Decanamide

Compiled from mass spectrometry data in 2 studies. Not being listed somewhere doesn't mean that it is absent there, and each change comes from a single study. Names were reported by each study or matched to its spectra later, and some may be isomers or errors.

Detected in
- clear cell renal cell carcinoma (Homo sapiens)  1 study
- kidney (Homo sapiens)  1 study
- cultured cells (Trypanosoma brucei brucei)  1 study